Large ribosomal subunit protein mL46 (MRPL46) in Homo sapiens (entries 1 to 250 of 750)

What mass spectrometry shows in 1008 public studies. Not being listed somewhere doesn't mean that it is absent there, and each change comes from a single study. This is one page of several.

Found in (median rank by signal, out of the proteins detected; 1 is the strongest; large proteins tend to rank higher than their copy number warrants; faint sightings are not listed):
VL-17A cells | no. 470 of 6100 (1 study)
prostate tumor orthograft (Homo sapiens with Mus musculus) | no. 440 of 3000 (1 study)
PEO1 cells | no. 720 of 6300 (1 study)
HepAD38 cells | no. 800 of 4400 (1 study)
prostate cancer cells | no. 1200 of 8400 (2 studies, 730 to 1600)
OV231 cells | no. 1100 of 7200 (1 study)
HSC-6 cells | no. 790 of 3200 (1 study)
proximal tubular epithelial cells | no. 1200 of 6400 (1 study)
PLB-985 cells | no. 1100 of 5900 (1 study)
CHME3 cells | no. 900 of 3800 (1 study)
induced hepatocytes | no. 1100 of 5900 (1 study)
blastocyst | no. 1100 of 5800 (1 study)
Flp-In T-REx 293 cells | no. 1400 of 8300 (1 study)
prostate cancer organoids | no. 1300 of 7100 (1 study)
HMC3 cells | no. 1400 of 8100 (2 studies, 1300 to 1400)
BE(2)-C cells | no. 1100 of 5400 (2 studies, 890 to 1400)
luminal progenitor cells | no. 1200 of 5800 (1 study)
MEG-01 cells | no. 1300 of 7300 (2 studies, 1100 to 1600)
C3A cells | no. 920 of 3400 (1 study)
SK-MEL-2 cells | no. 1300 of 6600 (1 study)
SEM cells | no. 1400 of 8100 (1 study)
OCI-Ly1 cells | no. 1400 of 7900 (1 study)
HEK293T cells (Homo sapiens with Severe acute respiratory syndrome coronavirus 2) | no. 1200 of 5200 (1 study)
IMR-90 cells | no. 1400 of 7500 (1 study)
293T cells (Homo sapiens with Severe acute respiratory syndrome coronavirus 2) | no. 1400 of 7600 (1 study)
mammary xenograft tumor (Homo sapiens with Mus musculus) | no. 1500 of 8100 (1 study)
KMS-34 cells | no. 1100 of 4700 (1 study)
LNCaP AI cells | no. 1400 of 6700 (1 study)
A549 cells (Homo sapiens with Influenza B virus) | no. 1200 of 5300 (1 study)
EA.hy926 cells | no. 1500 of 7900 (2 studies, 1200 to 1800)
SD-1 cells | no. 1300 of 5700 (1 study)
Ewing sarcoma cells | no. 1500 of 7300 (1 study)
KG-1 cells | no. 1300 of 6000 (1 study)
Huh7 cells (Homo sapiens with MERS coronavirus) | no. 1400 of 6900 (1 study)
RD cells | no. 1500 of 7700 (2 studies, 1400 to 1600)
KG-1a cells | no. 1400 of 6000 (1 study)
rectal cancer | no. 1100 of 4000 (1 study)
ME-1 cells | no. 1400 of 5800 (1 study)
SET-2 cells | no. 1400 of 5900 (1 study)
Calu-3 cells | no. 1600 of 7400 (2 studies, 1400 to 1700)
RS4;11 cells | no. 1400 of 5800 (1 study)
SKM-1 cells | no. 1400 of 6000 (1 study)
lymphoma cell lines | no. 1800 of 9100 (1 study)
MM6 cells | no. 1400 of 5900 (1 study)
SCC-25 cells | no. 1100 of 3300 (1 study)
Hep3B2.1-7 cells | no. 1500 of 6600 (1 study)
HEL92.1.7 cells | no. 1400 of 5800 (1 study)
Huh7 cells | no. 1600 of 7400 (9 studies, middle half 1400 to 2000)
OVCAR-3 cells | no. 1600 of 7300 (3 studies, 1100 to 1900)
colon cancer cells | no. 1500 of 6100 (1 study)
293T cells | no. 1400 of 5400 (2 studies)
KM12C cells | no. 1600 of 6800 (1 study)
ML-2 cells | no. 1500 of 5800 (1 study)
heart left ventricle | no. 1400 of 5500 (3 studies, 1300 to 1700)
SK-N-SH cells (Homo sapiens with Severe acute respiratory syndrome coronavirus 2) | no. 1300 of 4600 (1 study)
right ventricle myocardium | no. 1000 of 2600 (1 study)
iPSC-derived cardiomyocytes | no. 1500 of 6000 (7 studies, 820 to 3300)
HL-60 cells | no. 1500 of 5700 (3 studies, 770 to 3800)
HEK293 Flp-In cells | no. 1800 of 8400 (1 study)
pancreatic cancer cell lines | no. 1200 of 3500 (1 study)
SaOS-2 cells | no. 1500 of 5400 (2 studies, 920 to 2000)
vertebra bone marrow | no. 1500 of 5400 (1 study)
RH36 cells | no. 1300 of 4300 (1 study)
PL-21 cells | no. 1500 of 5700 (1 study)
HT-29 cells | no. 1700 of 7100 (6 studies, 1300 to 2300)
LNCaP cells | no. 1600 of 6000 (7 studies, 1200 to 2700)
MOLM-13 cells | no. 1800 of 7600 (2 studies, 1600 to 2000)
SU.86.86 cells | no. 1800 of 7900 (1 study)
Panc-1 cells | no. 1700 of 6600 (5 studies, 1400 to 2300)
22Rv1 cells | no. 1500 of 5100 (9 studies, middle half 890 to 1700)
SK-N-BE(2) cells (Homo sapiens with Human alphaherpesvirus 3) | no. 1500 of 5600 (1 study)
SIG-M5 cells | no. 1600 of 5800 (1 study)
H1299 cells | no. 1800 of 7300 (3 studies, 1100 to 2000)
low-grade serous ovarian carcinoma cell lines | no. 1600 of 5500 (1 study)
MAST109 cells | no. 2000 of 8700 (1 study)
NB4 cells | no. 1500 of 4900 (2 studies, 1400 to 1500)
MM.1S cells | no. 1600 of 5600 (8 studies, middle half 1400 to 1800)
differentiated neural progenitor cells | no. 1600 of 5900 (1 study)
Expi293F cells | no. 1200 of 3400 (1 study)
HepG2 cells | no. 1700 of 6200 (19 studies, middle half 1500 to 2000)
SK-MEL-28 cells | no. 1800 of 7000 (2 studies, 1300 to 2200)
pancreatic islets | no. 1800 of 6900 (1 study)
Calu-3 cells (Homo sapiens with Severe acute respiratory syndrome coronavirus 2) | no. 1800 of 7400 (4 studies, 1700 to 2200)
SK-MEL-239 cells | no. 1500 of 4700 (1 study)
NUGC-4 cells | no. 1000 of 2300 (1 study)
cardiac microtissue | no. 1200 of 3300 (1 study)
NCI-H929 cells | no. 2000 of 8500 (1 study)
EOL-1 cells | no. 1700 of 5900 (1 study)
retinal pigment epithelium | no. 1800 of 7100 (1 study)
A549-ACE2 cells (Homo sapiens with Severe acute respiratory syndrome coronavirus 2) | no. 1600 of 5700 (3 studies, 1400 to 2300)
bile duct | no. 1500 of 4600 (1 study)
A549 cells (Homo sapiens with Human adenovirus C serotype 5) | no. 1600 of 5600 (1 study)
OVCAR-8 cells | no. 1800 of 6300 (2 studies, 1700 to 1800)
HSMM-C3 cells | no. 1400 of 4100 (1 study)
Mast97 cells | no. 2100 of 8700 (1 study)
ABC-1 cells | no. 1300 of 3300 (1 study)
HAP1 cells | no. 1900 of 7000 (12 studies, middle half 1600 to 2800)
NCI-H2030 cells | no. 1700 of 5600 (2 studies, 1500 to 1800)
germinal vesicle oocytes | no. 1700 of 6000 (1 study)
A549 cells (Homo sapiens with Influenza A virus) | no. 1900 of 7100 (4 studies, 1400 to 2000)
KCNR cells | no. 2100 of 8700 (1 study)
A549-ACE2 cells | no. 1700 of 5700 (3 studies, 1400 to 2100)
KM12SM cells | no. 1800 of 6700 (1 study)
astrocytes (Homo sapiens with Human immunodeficiency virus 1 with Severe acute respiratory syndrome coronavirus 2) | no. 1700 of 5600 (1 study)
SK-N-BE(2) cells | no. 1800 of 6600 (2 studies, 1600 to 2000)
valve interstitial cells | no. 2000 of 7600 (1 study)
UT-7 cells | no. 1700 of 5900 (1 study)
Ramos cells | no. 1500 of 4500 (5 studies, 1100 to 2900)
AMO-1 cells | no. 1400 of 3900 (2 studies, 1100 to 1800)
SW620 cells | no. 1900 of 6700 (4 studies, 1400 to 2400)
A549-ACE2 cells (Homo sapiens with Severe acute respiratory syndrome-related coronavirus) | no. 1700 of 5700 (1 study)
iPSC-derived cardiac cells | no. 1900 of 6800 (1 study)
MDA-MB-415 cells | no. 1500 of 4000 (1 study)
JHOC-5 cells | no. 1900 of 6900 (2 studies, 1600 to 2200)
intrahepatic cholangiocarcinoma cell lines | no. 1200 of 2700 (1 study)
bone marrow plasma cells | no. 1600 of 4900 (2 studies, 1100 to 2100)
N/TERT-1 keratinocytes | no. 1900 of 6900 (1 study)
Mono-Mac-6 cells | no. 1800 of 6000 (1 study)
T-REx-293 cells | no. 1900 of 7100 (2 studies, 1500 to 2400)
Jurkat cells | no. 1800 of 6200 (17 studies, middle half 1600 to 2300)
aortic smooth muscle cells | no. 1700 of 5300 (1 study)
left ventricle | no. 1700 of 5000 (5 studies, 1100 to 2000)
leukemic stem/progenitor cells | no. 2100 of 7800 (1 study)
MCF10A cells | no. 1800 of 5600 (9 studies, middle half 1500 to 1900)
Ewing sarcoma xenograft tumors (Homo sapiens with Mus musculus) | no. 1800 of 5600 (1 study)
NCI-H660 cells | no. 2300 of 9500 (1 study)
colon goblet cells | no. 1900 of 6800 (1 study)
JJN-3 cells | no. 2200 of 8400 (1 study)
HEK293 cells | no. 1800 of 6000 (45 studies, middle half 1500 to 2200)
2-cell embryo | no. 1800 of 6100 (1 study)
SK-N-BE(2)-C cells | no. 1600 of 4700 (1 study)
CaOV3 cells | no. 1700 of 5000 (1 study)
BeWo b30 cells | no. 1500 of 4000 (1 study)
mobilized peripheral blood CD34+ cells | no. 2200 of 8300 (1 study)
HMy2.C1R cells | no. 2100 of 7700 (1 study)
LPS141 cells | no. 1900 of 6600 (1 study)
intestine | no. 1200 of 2600 (1 study)
SNU-C5 cells (Homo sapiens with Escherichia coli) | no. 2300 of 9100 (1 study)
GSC456 glioblastoma stem cells | no. 2000 of 7000 (1 study)
OV81.2 cells | no. 2000 of 7200 (1 study)
cardiac organoids | no. 1700 of 5200 (2 studies, 1400 to 2100)
SK-N-SH cells | no. 1400 of 3300 (1 study)
kidney endothelial cells | no. 2200 of 8500 (1 study)
Flp-In 293 cells | no. 2100 of 7700 (1 study)
brain endothelial cells | no. 2200 of 8500 (1 study)
U937 cells | no. 1900 of 5800 (5 studies, 1800 to 3400)
LNCaP-abl cells | no. 1100 of 1900 (1 study)
Huh7 cells (Homo sapiens with Severe acute respiratory syndrome coronavirus 2) | no. 1900 of 5900 (2 studies, 1500 to 2200)
HEK293T cells | no. 1800 of 5600 (39 studies, middle half 1500 to 2200)
OCI-AML5 cells | no. 1900 of 5900 (1 study)
OCI-AML3 cells | no. 1600 of 4300 (3 studies, 1500 to 1700)
T24 cells | no. 2000 of 6400 (2 studies, 1900 to 2000)
A549 cells | no. 1900 of 6300 (25 studies, middle half 1500 to 2600)
primary hepatocytes | no. 1800 of 5400 (2 studies, 1700 to 1900)
MEL202 R625G-DEG cells | no. 2200 of 7900 (1 study)
amniotic fluid cells | no. 1300 of 2700 (1 study)
TT cells | no. 2200 of 8100 (1 study)
ERα-CALUX cells | no. 1700 of 4700 (1 study)
U-87 MG cells | no. 2100 of 7400 (3 studies, 2000 to 2300)
iPSC-derived myoblasts | no. 1900 of 5700 (1 study)
cultured adipocytes | no. 1900 of 6000 (1 study)
pelvis | no. 1800 of 5400 (1 study)
neural stem cells | no. 2300 of 8400 (2 studies)
liver spheroids | no. 1900 of 5900 (1 study)
SK-N-SH cells (Homo sapiens with Japanese encephalitis virus) | no. 1400 of 3200 (1 study)
iPSC-derived microglia | no. 1800 of 5000 (2 studies, 990 to 2600)
gastric cancer cell lines | no. 2200 of 7500 (1 study)
pelvis bone marrow | no. 1900 of 5500 (1 study)
lung endothelial cells | no. 2300 of 8500 (1 study)
LS1034 cells | no. 2200 of 7900 (1 study)
astrocytes (Homo sapiens with Severe acute respiratory syndrome coronavirus 2) | no. 1900 of 5600 (1 study)
occipital artery | no. 1600 of 4200 (1 study)
mesenchymal stem cells | no. 2100 of 6800 (3 studies, 1700 to 3300)
RERF-LC-KJ cells | no. 1500 of 3300 (1 study)
SW480 cells | no. 2100 of 6900 (7 studies, 1600 to 3600)
LX-2 cells | no. 2200 of 7300 (2 studies, 1800 to 2600)
MV4-11 cells | no. 2000 of 6300 (6 studies, 1600 to 2500)
PC-3 cells | no. 2100 of 6600 (8 studies, middle half 2000 to 2400)
aortic endothelial cells | no. 2000 of 6100 (2 studies, 1800 to 2200)
gingival fibroblasts (Homo sapiens with Human alphaherpesvirus 1) | no. 1900 of 5200 (1 study)
cultured cancer cells | no. 2400 of 8300 (1 study)
pluripotent stem cells | no. 2000 of 5600 (1 study)
glioma stem cells | no. 2400 of 8500 (2 studies, 2100 to 2700)
AML cells | no. 2000 of 5800 (4 studies, 1800 to 2800)
stem cell-derived islets | no. 1800 of 4700 (1 study)
SGBS preadipocytes | no. 1300 of 2600 (1 study)
glioblastoma primary cells | no. 1500 of 3200 (1 study)
liver endothelial cells | no. 2400 of 8400 (1 study)
kidney tubular epithelial cells | no. 2500 of 9200 (1 study)
EBC-1 cells | no. 1800 of 5000 (2 studies, 1200 to 2500)
HaCaT cells | no. 1600 of 3900 (7 studies, 900 to 2500)
cardiac endothelial cells | no. 2400 of 8400 (1 study)
THP-1 cells (Homo sapiens with Semliki Forest virus) | no. 1800 of 4900 (1 study)
MCF-7 cells | no. 1900 of 5400 (25 studies, middle half 1500 to 2600)
OCI-AML2 cells | no. 1900 of 5200 (2 studies, 1800 to 2000)
KYSE-270 cells | no. 2400 of 8300 (1 study)
K562 cells | no. 2100 of 6100 (21 studies, middle half 1600 to 3200)
LP-1 cells | no. 2400 of 8100 (1 study)
PNT1A cells | no. 1900 of 5300 (1 study)
Huh7 cells (Homo sapiens with SARS coronavirus) | no. 2100 of 6500 (1 study)
CuFi-5 cells | no. 1600 of 3700 (1 study)
SNU-C5 cells | no. 2400 of 8000 (1 study)
H460 cells | no. 1900 of 4800 (2 studies, 1700 to 2000)
VM-Cub-1 cells | no. 1300 of 2400 (1 study)
H441 cells | no. 2300 of 7600 (3 studies, 1600 to 3000)
right atrium | no. 2000 of 5200 (2 studies, 1900 to 2000)
limbal epithelial stem cells | no. 1700 of 4100 (1 study)
RPMI-8226 cells | no. 2100 of 6200 (2 studies, 1700 to 2600)
iPSC-derived midbrain dopaminergic neurons | no. 2200 of 6800 (2 studies, 2200 to 2300)
SK-MEL-147 cells | no. 2400 of 8000 (1 study)
adrenal gland | no. 2300 of 6900 (2 studies, 1200 to 3300)
MCF7 and T47D cells | no. 2300 of 7400 (1 study)
blood outgrowth endothelial cells | no. 2500 of 8300 (1 study)
synovial fibroblasts | no. 2100 of 6000 (1 study)
neural progenitor cells | no. 2300 of 7300 (3 studies, 1700 to 3100)
pancreatic ductal adenocarcinoma xenograft (Homo sapiens with Mus musculus) | no. 1400 of 2800 (1 study)
MelJuSo cells | no. 1900 of 5000 (2 studies, 1900 to 2000)
NBL-S cells | no. 1700 of 3900 (1 study)
A2780 cells | no. 2100 of 6100 (4 studies, 1000 to 2500)
left atrium | no. 2000 of 5300 (1 study)
Caco-2 cells (Homo sapiens with Severe acute respiratory syndrome coronavirus 2) | no. 2000 of 5100 (4 studies, 1500 to 2300)
HCT116 cells | no. 2100 of 5700 (29 studies, middle half 1900 to 2600)
skeletal muscle | no. 1600 of 3200 (5 studies, 880 to 2300)
urothelial cells (Homo sapiens with BK polyomavirus) | no. 2400 of 7500 (1 study)
exocrine pancreas | no. 2300 of 6700 (1 study)
SK-BR-3 cells | no. 2100 of 5600 (3 studies, 1700 to 2100)
lymphoblastoid cells | no. 1700 of 3600 (2 studies, 1400 to 2000)
skin tumor | no. 2200 of 6500 (1 study)
SK-N-SH cells (Homo sapiens with West Nile virus) | no. 1600 of 3200 (1 study)
CD4+ T cells | no. 2400 of 7700 (2 studies, 1800 to 3100)
acute myeloid leukemia cells | no. 1800 of 4300 (1 study)
HCC1937 cells | no. 1800 of 4100 (1 study)
NB1 cells | no. 2500 of 8300 (2 studies, 2000 to 3100)
OPM-2 cells | no. 2500 of 8100 (1 study)
induced pluripotent stem cells | no. 2500 of 7700 (15 studies, middle half 2200 to 3400)
SH-SY5Y cells | no. 2400 of 7500 (12 studies, middle half 2000 to 2900)
endothelial colony forming cells | no. 2600 of 8300 (1 study)
BT-20 cells | no. 2200 of 6000 (2 studies, 1400 to 2900)
RC-K8 cells | no. 2500 of 7800 (1 study)
LGG275 astrocytoma cells | no. 2100 of 5300 (1 study)
OMM2.3 cells | no. 1600 of 3300 (1 study)
JeKo-1 cells | no. 2100 of 5500 (1 study)
SW1463 cells | no. 2600 of 8600 (1 study)
T47D cells | no. 2000 of 4800 (7 studies, 1200 to 3200)
Caco-2 cells | no. 2000 of 5200 (5 studies, 1600 to 2900)
HFFF-TERT fibroblasts (Homo sapiens with human cytomegalovirus) | no. 2200 of 5800 (1 study)
coronary artery endothelial cells | no. 2000 of 4700 (3 studies, 1900 to 2200)
BLM cells | no. 2500 of 7700 (1 study)
THP-1 cells | no. 2200 of 5900 (12 studies, middle half 2000 to 2700)
skeletal muscle fibers | no. 1300 of 2000 (3 studies, 1100 to 1500)